**Pseudomonas aeruginosa moaA2 – GTP 3',8-cyclase 2 [Q9I3K7]**

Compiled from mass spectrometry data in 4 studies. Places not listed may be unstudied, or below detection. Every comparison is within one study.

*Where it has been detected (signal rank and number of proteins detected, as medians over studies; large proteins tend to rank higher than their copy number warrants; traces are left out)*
• cultured cells (Pseudomonas aeruginosa with Pseudomonas phage WCHPA-P1) [no. 1700 of 3400 (1 study)]
• cultured cells [no. 2200 of 3800 (3 studies, 1300 to 3100)]

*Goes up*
• Pseudomonas aeruginosa UCBPP-PA14 cells in MOPS minimal medium | transition to carbon starvation (immediately after switch) vs 48 h nitrogen starvation | 1.5x (n=4)
• Pseudomonas aeruginosa UCBPP-PA14 cells in MOPS minimal medium | nutrient-replete growth vs 48 h nitrogen starvation | 2.4x (n=4)

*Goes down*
• Pseudomonas aeruginosa cultured in LB medium to early stationary phase | oxaborole-resistant mutant 5 vs wild type | 1.5x (n=4)